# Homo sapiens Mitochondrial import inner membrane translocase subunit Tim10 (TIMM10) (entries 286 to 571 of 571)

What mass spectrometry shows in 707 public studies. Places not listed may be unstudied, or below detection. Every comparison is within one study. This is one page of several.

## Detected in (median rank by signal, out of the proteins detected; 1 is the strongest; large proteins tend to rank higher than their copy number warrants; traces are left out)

cerebellum	#2300 of 3800 (1 study)
SCC-25 cells	#2100 of 3300 (1 study)
SKOV3-IP1 cells	#2900 of 6300 (1 study)
MelJuSo cells	#3000 of 6700 (1 study)
stem cell-derived cerebral organoids	#2700 of 5600 (1 study)
synovial fibroblasts	#2900 of 6000 (1 study)
kidney endothelial cells	#3400 of 8500 (1 study)
A375 cells	#2900 of 6000 (8 studies, middle half 1900 to 3400)
cortical organoids	#2600 of 4900 (2 studies, 2000 to 3200)
myocardium	#2000 of 2800 (1 study)
renal proximal tubular epithelial cells (Homo sapiens with BK polyomavirus)	#3200 of 7500 (1 study)
Mono-Mac-6 cells	#2900 of 6000 (1 study)
HFFF-TERT fibroblasts (Homo sapiens with Vaccinia virus)	#3100 of 6900 (2 studies, 2400 to 3800)
HFFF-TERT fibroblasts	#3100 of 6900 (2 studies, 2400 to 3800)
PeTa cells	#2300 of 3700 (1 study)
colon	#2500 of 4600 (4 studies, 1400 to 2600)
HPAC cells	#2900 of 6100 (1 study)
ALL-SIL cells	#2200 of 3300 (1 study)
OKF6/TERT1 cells	#2400 of 4100 (1 study)
HGEK-16 gingival keratinocytes (Homo sapiens with Aggregatibacter aphrophilus with Aggregatibacter actinomycetemcomitans)	#2200 of 3300 (1 study)
hTERT RPE-1 cells	#3300 of 7800 (2 studies, 2300 to 4400)
craniopharyngioma	#2700 of 5300 (1 study)
MOLT-16 cells	#2200 of 3400 (1 study)
coronary artery endothelial cells	#2600 of 4800 (2 studies, 2400 to 2900)
tumor	#3000 of 6200 (1 study)
HFFF-TERT fibroblasts (Homo sapiens with Human betaherpesvirus 5)	#3200 of 7000 (2 studies, 2100 to 4300)
urothelial cells	#3300 of 7500 (1 study)
lung endothelial cells	#3500 of 8500 (1 study)
cardiac endothelial cells	#3500 of 8400 (1 study)
HFFF2 cells (Homo sapiens with Human betaherpesvirus 5)	#3100 of 6800 (1 study)
P12-ICHIKAWA cells	#2200 of 3300 (1 study)
SUM159PT cells	#2800 of 5500 (3 studies, 1300 to 2900)
AGS cells	#2800 of 5300 (3 studies, 2600 to 3400)
teratoma	#2200 of 3400 (1 study)
NT2 cells	#3000 of 6100 (2 studies, 1100 to 4900)
skeletal muscle	#2200 of 3200 (3 studies, 1300 to 2700)
GSC456 glioblastoma stem cells	#3200 of 7000 (1 study)
renal proximal tubular epithelial cells	#3300 of 7500 (1 study)
H4 cells	#2800 of 5100 (1 study)
jejunal mucosa	#3100 of 6400 (1 study)
OE33 cells	#2600 of 4600 (2 studies, 1600 to 3600)
SK-N-SH cells (Homo sapiens with Severe acute respiratory syndrome coronavirus 2)	#2600 of 4600 (1 study)
subcutaneous adipose tissue	#2700 of 4800 (2 studies, 2500 to 2900)
liver endothelial cells	#3600 of 8400 (1 study)
H441 cells	#2900 of 5500 (2 studies, 1500 to 4200)
NALM-6 cells	#3500 of 8100 (1 study)
LNCaP AI cells	#3200 of 6700 (1 study)
Capan-2 cells	#2700 of 4900 (1 study)
NCI-H2030 cells	#3100 of 6200 (1 study)
HMy2.C1R cells	#3400 of 7700 (1 study)
HBEC3-KT cells	#2700 of 4600 (1 study)
iPSC-derived microglia	#3200 of 6700 (2 studies, 1900 to 4500)
KARPAS-45 cells	#2300 of 3400 (1 study)
KMS-34 cells	#2700 of 4700 (1 study)
urothelial cells (Homo sapiens with BK polyomavirus)	#3400 of 7500 (1 study)
ECRF24 cells	#2300 of 3300 (1 study)
LGG275 astrocytoma cells	#2900 of 5300 (1 study)
BT-20 cells	#3100 of 6000 (2 studies, 2600 to 3700)
Ewing sarcoma cells	#3400 of 7300 (1 study)
NB1 cells	#3700 of 8300 (2 studies, 3100 to 4300)
H9 embryonic stem cells	#2700 of 4600 (1 study)
medulloblastoma	#3500 of 7700 (2 studies, 3100 to 4000)
iPSC-derived retinal pigment epithelium	#3500 of 7600 (1 study)
peripheral blood AML blasts	#3000 of 5500 (1 study)
jejunal enteroids	#3300 of 6700 (1 study)
ML-2 cells	#3100 of 5800 (1 study)
urothelial tumor cells	#2500 of 3700 (1 study)
thyroid gland	#2600 of 4000 (1 study)
ileum	#2400 of 3500 (1 study)
Panc 10.05 cells	#3000 of 5500 (1 study)
entorhinal cortex	#2900 of 4800 (1 study)
OPM-2 cells	#3700 of 8100 (1 study)
nasal mucosa	#2600 of 4000 (1 study)
LOUCY cells	#2500 of 3600 (1 study)
cultured breast cell line	#3500 of 6900 (1 study)
iPSC-derived cardiac cells	#3400 of 6800 (1 study)
telencephalic organoids	#3200 of 5900 (1 study)
cerebral organoids	#3500 of 6800 (5 studies, 2600 to 4100)
epidermis of skin equivalent	#2500 of 3700 (1 study)
hepatic stellate cells	#3400 of 6400 (1 study)
brain microvascular endothelial cells	#2900 of 4900 (5 studies, 2400 to 4000)
memory T cells	#3100 of 5500 (1 study)
SKM-1 cells	#3300 of 6000 (1 study)
EOL-1 cells	#3200 of 5900 (1 study)
RKO cells	#3600 of 7100 (4 studies, 3300 to 4800)
embryonic stem cells	#3800 of 8100 (4 studies, 1500 to 4700)
skin-derived mast cells	#2700 of 4100 (1 study)
GAMG cells	#3600 of 7000 (2 studies, 2200 to 4900)
melanoma	#3700 of 7300 (3 studies, 2900 to 4700)
LPS141 cells	#3500 of 6600 (1 study)
NCI-H929 cells	#4000 of 8500 (1 study)
colorectal adenoma	#3100 of 5200 (2 studies, 3000 to 3300)
endothelial cells	#2900 of 4300 (1 study)
breast	#3500 of 6600 (2 studies)
TT cells	#3900 of 8100 (1 study)
transplanted colon organoids	#3000 of 4700 (1 study)
ERα-CALUX cells	#3000 of 4700 (1 study)
microglia	#3700 of 7200 (1 study)
rectal cancer	#2800 of 4000 (1 study)
WaGa cells (Homo sapiens with Merkel cell polyomavirus)	#2800 of 4200 (1 study)
JHOC-5 cells	#3700 of 6900 (2 studies, 3500 to 3900)
tumor pericytes	#3300 of 5600 (1 study)
QBI-293 cells	#3700 of 7000 (1 study)
RPE-1 cells	#3000 of 4600 (1 study)
HUVEC-CS cells	#3400 of 5900 (1 study)
SW1990 cells	#3700 of 7000 (1 study)
HFFF2 cells	#3700 of 6700 (1 study)
THP-1 cells (Homo sapiens with Semliki Forest virus)	#3100 of 4900 (1 study)
bronchial epithelial cells (Homo sapiens with Severe acute respiratory syndrome-related coronavirus)	#3300 of 5400 (1 study)
low-grade serous ovarian carcinoma cell lines	#3300 of 5500 (1 study)
blastocyst	#3400 of 5800 (1 study)
Ishikawa cells	#3700 of 6800 (1 study)
mesenchymal stem cells	#3800 of 7200 (2 studies, 3400 to 4300)
MRC-5 cells	#3100 of 4700 (2 studies, 2400 to 3800)
aortic smooth muscle cells	#3300 of 5300 (1 study)
AsPC-1 cells	#3700 of 6700 (1 study)
BJ-5ta cells	#3600 of 6400 (1 study)
H1299 cells	#3900 of 7500 (2 studies, 3000 to 4900)
HT-29 cells	#4400 of 9100 (3 studies, 3700 to 4800)
glioblastoma cells	#3800 of 6800 (4 studies, 2100 to 4400)
293T cells	#3400 of 5400 (2 studies, 1800 to 5000)
Huh7 cells (Homo sapiens with SARS coronavirus)	#3700 of 6500 (1 study)
Hs 578T cells	#3500 of 5800 (1 study)
white matter	#3300 of 5200 (2 studies, 2100 to 4600)
THP-1 macrophages (Homo sapiens with Vaccinia virus)	#3900 of 7200 (1 study)
HFF-1 cells	#3900 of 7200 (2 studies, 3100 to 4700)
cholangiocytes	#4000 of 7500 (1 study)
valve interstitial cells	#4100 of 7600 (1 study)
EGI-1 cells	#3600 of 5800 (1 study)
temporal cortex	#3400 of 5300 (1 study)
HPAF-II cells	#3300 of 4900 (1 study)
LS180 cells	#4900 of 11000 (1 study)
U251 cells	#3600 of 5700 (2 studies, 2300 to 4800)
iPSC-derived macrophages	#3400 of 5300 (3 studies, 1500 to 3700)
foreskin fibroblasts	#4000 of 7200 (1 study)
peripheral blood leukemia cells	#3500 of 5600 (3 studies, 3000 to 3600)
luminal progenitor cells	#3600 of 5800 (1 study)
MDA-MB-468 cells	#3900 of 6700 (3 studies, 1500 to 4200)
Huh7 cells (Homo sapiens with Severe acute respiratory syndrome coronavirus 2)	#3600 of 5900 (2 studies, 2800 to 4400)
JJN-3 cells	#4400 of 8400 (1 study)
embryoid bodies	#4100 of 7200 (1 study)
Burkitt lymphoma tumor	#3300 of 4900 (1 study)
NT2-D1 cells	#3400 of 5000 (1 study)
HFF-1 cells (Homo sapiens with Human betaherpesvirus 5)	#3400 of 5100 (1 study)
NCI-H1568 cells	#4100 of 7200 (1 study)
A673 cells	#3800 of 6300 (1 study)
Huh7 cells (Homo sapiens with MERS coronavirus)	#4000 of 6900 (1 study)
A-498 cells	#4200 of 7400 (1 study)
iPSC-derived neural cells	#4400 of 8300 (1 study)
cultured cancer cells	#4500 of 8300 (1 study)
mesangial cells	#4100 of 6800 (1 study)
ovarian clear cell carcinoma cells	#3800 of 6100 (1 study)
BT-474 cells	#4400 of 8000 (2 studies, 4200 to 4600)
lymphoma cell lines	#4700 of 9100 (1 study)
pancreatic cancer cells	#3900 of 6300 (1 study)
KBM-7 cells	#4300 of 7500 (1 study)
MRC-5 cells (Homo sapiens with Simian adenovirus Y25 with Severe acute respiratory syndrome coronavirus 2)	#3900 of 5900 (1 study)
bronchial epithelial cells (Homo sapiens with Severe acute respiratory syndrome coronavirus 2)	#3700 of 5400 (1 study)
KM12 cells	#4100 of 6700 (1 study)
Calu-3 cells (Homo sapiens with Severe acute respiratory syndrome coronavirus 2)	#4400 of 7500 (2 studies, 4200 to 4500)
colon goblet cells	#4200 of 6800 (1 study)
fibroblasts (Homo sapiens with Murine respirovirus)	#4300 of 7300 (1 study)
Calu-3 cells	#4400 of 7400 (2 studies, 3800 to 5000)
Caco-2 cells	#4000 of 6000 (2 studies, 3600 to 4400)
GP2d cells	#4100 of 6200 (1 study)
fibroblasts (Homo sapiens with human cytomegalovirus)	#4200 of 6600 (1 study)
metastatic pancreatic ductal adenocarcinoma tumor	#4500 of 7000 (1 study)
MOLT-4 cells	#4200 of 6100 (1 study)
MEL202 R625G-DEG cells	#4900 of 7900 (1 study)
MIA PaCa-2 cells	#4600 of 7000 (3 studies, 1800 to 5800)
K029A cells	#4500 of 6600 (1 study)
kidney tubular epithelial cells	#5300 of 9200 (1 study)
ARPE-19 cells	#5000 of 8300 (1 study)
colon organoids	#4800 of 7500 (1 study)
SK-MEL-28 cells	#5900 of 11000 (1 study)
SK-MEL-147 cells	#5000 of 8000 (1 study)
NCI-H1975 cells	#5100 of 7900 (1 study)
BLM cells	#5100 of 7700 (1 study)
293T cells (Homo sapiens with Severe acute respiratory syndrome coronavirus 2)	#5000 of 7600 (1 study)
COR-L24 cells	#5400 of 8500 (1 study)
LM2 cells	#4900 of 7100 (1 study)
LS1034 cells	#5500 of 7900 (1 study)
1321N1 cells	#6500 of 11000 (1 study)
NCI-H660 cells	#6200 of 9500 (1 study)

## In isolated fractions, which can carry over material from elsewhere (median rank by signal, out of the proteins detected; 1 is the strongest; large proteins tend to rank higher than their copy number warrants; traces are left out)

K562 cells, mitochondria	#270 of 3100 (1 study)
MDA-MB-231 cells, membranes	#360 of 4300 (1 study)
K562 cells, mitochondria insoluble fraction	#350 of 2700 (1 study)
hippocampus, RIPA buffer extract	#480 of 4200 (1 study)
HEK293T cells, mitochondria	#460 of 2700 (2 studies, 280 to 640)
HEK293 cells, mitochondria	#510 of 3100 (4 studies, 230 to 770)
HCT116 cells, mitochondria	#550 of 2700 (1 study)
K562 cells, mitochondria soluble fraction	#560 of 2200 (1 study)
IMR-5 cells, plasma membrane	#970 of 4500 (1 study)
neuroblastoma xenograft, plasma membrane	#940 of 4300 (1 study)
SK-N-AS cells, plasma membrane	#1100 of 4400 (1 study)
engineered vascular tissue, soluble extract	#1600 of 8100 (1 study)
SH-SY5Y cells, plasma membrane	#1400 of 4600 (1 study)

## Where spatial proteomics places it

mitochondrion	U2OS cells, NCI-H1568 cells, NCI-H1975 cells, NCI-H2009 cells, NCI-H727 cells, Flp-In 293 cells, MRC-5 cells, fibroblasts, HFFF2 cells, liver, HEK293 cells, SGBS adipocytes, THP-1 cells, iNeurons, iPSC-CMs, A549 cells

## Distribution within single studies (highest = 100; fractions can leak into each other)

prostate cancer cell lines 100, bone cancer cell lines 98, liver cancer cell lines 80, esophagus cancer cell lines 79, down to kidney cancer cell lines 36
SK-BR-3 cells 100, LCC2 cells 88, BT-549 cells 81, HCC1937 cells 71, down to HCC1569 cells 51
SET-2 cells 100, KG-1a cells 67, PLB-985 cells 56, RS4;11 cells 50, down to HL-60 cells 20
SU.86.86 cells 100, KYSE-270 cells 95, TT cells 48, COR-L24 cells 22
HPAC cells 100, Panc 10.05 cells 86, PANC-1 cells 77, AsPC-1 cells 65, down to MIA PaCa-2 cells 24
MCF10A cells 100, BT-549 cells 73, MDA-MB-231 cells 42
fractions of MDA-MB-231 cells: motile vesicles 100, blebbisomes 67, large extracellular vesicles 22, small extracellular vesicles 1

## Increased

human A549 cells with doxycycline-induced expression of a V5-tagged protein | interferon alpha (500 U/mL, 16 h) vs untreated, in eGFP-expressing cells | 1.7× (n=3)
human A673 Ewing sarcoma cells | 3D culture vs 2D adherent culture, control shGFP cells | 1.6× (n=3)
primary normal human bronchial epithelial cells (NHBE) grown in culture | DZNep vs vehicle, SARS-CoV infected | 1.6× (n=6)
normal human dermal fibroblasts cultured in vitro | conversion into adipocyte-like cells vs non-converted fibroblasts | 2.2× (n=6)
human HEK293T cells | chronic heat stress 39 °C for 1 day vs 37 °C, Hsp90α knockout | 1.5× (n=3)
human HEK293T cells | chronic heat stress 39 °C for 1 day vs 37 °C, Hsp90β knockout | 1.7× (n=3)
human HEK293T cells | chronic heat stress 39 °C for 4 days vs 37 °C, Hsp90β knockout | 1.8× (n=3)
human HEK293T cells | NDUFA8 knockout vs wild type | 1.5× (n=3)
3D spheroids of primary human hepatocytes | serum-free substitute vs fetal bovine serum at seeding, 2 weeks culture | quantified only in Serum-free week 2 (n=4)
human HMC3 microglial cells | narciclasine (24 h) vs DMSO | 1.6× (n=3)
human Huh7 hepatoma cells | MERS-CoV infection (24 h) vs mock | 1.6× (n=3)
human Huh7 hepatoma cells | SARS-CoV infection (24 h) vs mock | 1.8× (n=3)
human IMR-32 neuroblastoma cells stably transduced with shRNA lentivirus | PHLDA1 silencing vs control shRNA | 1.8× (n=5)
proliferative early-passage human IMR90 lung fibroblasts | Inflachromene (5 days) vs untreated | 2.2× (n=3)
human iPSC-derived cardiomyocytes | day 60 vs day 5 of maturation, wild type | 8.3× (n=3)
human Ff-I01 iPSCs differentiated into hepatocyte-like cells in 2D culture | day 7 of differentiation vs day 0 iPSCs | 1.7× (n=3)
human Ff-I01 iPSCs differentiated into hepatocyte-like cells in 2D culture | day 11 of differentiation vs day 0 iPSCs | 1.4× (n=3)
human Ff-I01 iPSCs differentiated into hepatocyte-like cells in 2D culture | day 13 of differentiation vs day 0 iPSCs | 1.6× (n=3)
human Ff-I01 iPSCs differentiated into hepatocyte-like cells in 2D culture | day 17 of differentiation vs day 0 iPSCs | 3.1× (n=2)
human Ff-I01 iPSCs differentiated into hepatocyte-like cells in 2D culture | day 21 of differentiation vs day 0 iPSCs | 1.9× (n=3)
human K029A melanoma cells | pitavastatin plus GGPP vs pitavastatin alone, in BRAF-inhibitor resistant cells | 1.4× (n=3)
immune cell-depleted cell pellets (tumor, hepatocyte and stromal cells) from liver tissue of patients with hepatocellular carcinoma | hepatocellular carcinoma tumor vs adjacent non-tumorous liver | 1.8× (n=29)
human LM3 hepatocellular carcinoma cells | MALAT1 knockdown vs negative control | quantified only in MALAT1 knockdown (n=3)
WHO grade I meningioma tumour tissue from patients | formalin-fixed paraffin-embedded vs fresh frozen preservation | 3.7× (n=8)
human MM.1S multiple myeloma cells | E14 (1 µM, 18 h) vs DMSO | 1.7× (n=4)
human OMM2.5 uveal melanoma cells expressing Cas9 with a doxycycline-inducible CDS2 sgRNA | doxycycline-induced CDS2 knockout vs DMSO vehicle | 1.3× (n=3)
human high-grade serous ovarian cancer cells | BCL2 inhibitor (72 h) vs DMSO | 1.8× (n=3)
human high-grade serous ovarian cancer cells | MEK inhibitor (72 h) vs DMSO | 2.6× (n=3)
pancreatic cells differentiated in vitro from human embryonic stem cell line HUES8 | day 59 duct-like organoids vs day 13 pancreatic progenitors | 1.4× (n=3)
human PaTu-8902 pancreatic cancer cells | 5 uM brequinar (7 days) vs DMSO | 1.8× (n=3)
in vitro differentiated human SGBS adipocytes | 10 µM TCBPA vs DMSO (8 days) | 1.6× (n=4)
human SH-SY5Y neuroblastoma cells | differentiated vs undifferentiated, wild type | 2.1× (n=3)
human SH-SY5Y neuroblastoma cells | retinoic acid in 10% FBS for 6 days vs undifferentiated | 1.5× (n=3)
human SH-SY5Y neuroblastoma cells | differentiation for 10 days vs undifferentiated, wild type | 1.7× (n=3)
vastus lateralis muscle biopsies of sedentary adults with overweight or obesity | 8 weeks of endurance training (resting biopsy) vs baseline resting | 1.5× (n=25)
patient-derived SU-DIPGXIII diffuse midline glioma cells | FB23-2 (8 µM, 24 h) vs DMSO | quantified only in FB23-2 (n=3)
PMA-differentiated human THP-1 macrophages | MVA infection (12 h) vs mock-infected (12 h) | 1.3× (n=2)
PMA-differentiated human THP-1 macrophages | MVA infection with cytosine arabinoside (12 h) vs mock-infected (12 h) | 1.3× (n=2)
PMA-differentiated human THP-1 macrophages vs human THP-1 cells | PMA-differentiated M0 macrophages vs undifferentiated THP-1 monocytes | 1.6× (n=3)
human U251 glioblastoma cells under continuous temozolomide treatment | temozolomide for 6 days vs untreated | 1.9× (n=5)
human U251 glioblastoma cells under continuous temozolomide treatment | temozolomide for 10 days vs untreated | 1.7× (n=5)

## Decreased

human A375 melanoma cells | gemcitabine (20 nM, 24 h) vs untreated | 2.1× (n=3)
human acute myeloid leukaemia cells | TGS1 knockdown vs control shRNA | 1.7× (n=3)
primary B cells isolated from human peripheral blood and cultured | EBV infection (4 days) vs uninfected | 1.4× (n=3)
primary B cells isolated from human peripheral blood and cultured | EBV infection (7 days) vs uninfected | 1.4× (n=3)
primary B cells isolated from human peripheral blood and cultured | EBV infection (14 days) vs uninfected | 1.3× (n=3)
primary B cells isolated from human peripheral blood and cultured | EBV infection (28 days) vs uninfected | 1.4× (n=3)
primary normal human bronchial epithelial cells (NHBE) grown in culture | SARS-CoV infection vs mock, both vehicle-treated | 1.9× (n=6)
mitochondria isolated from human HEK293 cells | GTPBP8 knockout vs wild type | 1.8× (n=3)
human HEK293 cells | COX6B1 knockout vs wild type | 1.7× (n=3)
AIFM1 complex size-exclusion fractions (100-200 kDa) of lysates from human HEK293T cells | AIFM1 knockout vs wild type | quantified only in Wild type (n=4)
human HEK293T cells | MLN4924 vs DMSO in complete medium | 1.6× (n=4)
human HEK293T cells | MG132 vs DMSO in cysteine-free medium | 1.5× (n=4)
human HT-29 colorectal adenocarcinoma cells | 50 µM mitragynine (24 h) vs DMSO vehicle | quantified only in vehicle control (n=5)
human hiPSC-derived Ngn2-induced neurons vs human hiPSCs | Ngn2-induced neurons (18 days) vs hiPSCs | 1.6× (n=2)
day-12 induced neurons derived from human H9 embryonic stem cells | FAM134A/B/C triple knockout vs wild type | 1.3× (n=3)
day-12 induced neurons derived from human H9 embryonic stem cells | ATG12 knockout vs wild type | 1.7× (n=3)
lysosomes isolated by Lyso-IP from human K562 CRISPRi cells (total lysosomal extract) | MYLIP knockdown vs non-targeting control | 1.4× (n=3)
human K562 cells stably transduced with a lentiviral vector | LIN28A overexpression vs empty vector | 2.3× (n=3)
human MDA-MB-231 breast cancer cells | palbociclib (7 days) vs DMSO, in serum-containing medium | 1.4× (n=2)
human MDA-MB-231 breast cancer cells vs human MCF-10A breast epithelial cells | MDA-MB-231 triple-negative breast cancer cells vs non-tumorigenic MCF-10A cells | 2.4× (n=9)
formalin-fixed paraffin-embedded pancreas tissue from people | pancreatoblastoma vs normal | 1.9× (n=9)
human PaTu-8902 pancreatic cancer cells | 5 uM brequinar (24 h) vs DMSO | 1.4× (n=3)
human induced pluripotent stem cell-derived retinal pigment epithelium monolayers | 48 h after enzymatic dissociation vs undissociated monolayer | 1.7× (n=3)
human SKOV3-IP1 ovarian cancer cells | 500 nM decitabine vs untreated | 2× (n=3)
human pluripotent stem cells differentiating into cerebral organoids | 4 days vs 0 min of differentiation | 1.4× (n=4)

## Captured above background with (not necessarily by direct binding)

anti-FLAG pull-downs from human cultured cells | TMEM126A-Flag pull-down vs wild-type control, digitonin | quantified only in TMEM126A-Flag Dig (n=3)
anti-FLAG pull-downs from human HEK293 cells | COX4-FLAG pull-down vs untagged control | quantified only in COX4-FLAG WT (n=3)
Strep pull-downs from human HEK Flp-In T-REx cells expressing MIA40-Strep vs Strep pull-downs from human HEK Flp-In T-REx cells expressing no bait (mock) | MIA40-Strep pull-down vs mock control pull-down | quantified only in MIA40-Strep (n=8)
antibody-guided proximity-labeling pull-downs from human HEK293T cells | anti-SSBP1 antibody vs control IgG | quantified only in SSBP1 antibody (n=3)
antibody-guided proximity-labeling pull-downs from human HEK293T cells | anti-TOMM20 antibody vs control IgG | 5.5× (n=3)
anti-FLAG pull-downs from mitochondria of human HEK293T cells | TOMM22-FLAG pull-down vs empty vector pull-down, both after tBu-PhoX crosslinking | 2.5× (n=5)
anti-FLAG pull-downs from human HKE3 colon cancer cells | FLAG-BAD pull-down vs empty vector pull-down | 3.7× (n=6)
APEX2 proximity-labelling streptavidin pull-downs from human U2OS Flp-In T-REx cells expressing mitochondria-anchored FRB-FIS1 | APEX2-ULK1-K46I vs APEX2 alone, both tethered to mitochondria | 3× (n=3)

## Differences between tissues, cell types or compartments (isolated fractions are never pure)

Homo sapiens | primary adipocytes vs stromal vascular fraction | 1.8× higher (n=7)
Homo sapiens CD4+ T cells | membrane/organelle fraction vs cytosol, resting cells | 5.2× higher (n=3)
Homo sapiens | HepG2 cells vs PH5CH hepatocytes | 2.1× lower (n=3)
extracellular vesicles from human MDA-MB-231 breast cancer cells | MoVes vs small EVs | 94× higher (n=3)
Homo sapiens | hSYN1::dTomato+ neurons vs SOX2::EGFP+ progenitors at day 90 | 1.4× higher (n=3)
Homo sapiens | hSYN1::dTomato+ neurons vs SOX2::EGFP+ progenitors at day 120 | 1.6× higher (n=3)
Homo sapiens | whole adipose tissue vs stromal vascular fraction | 2× higher (n=7)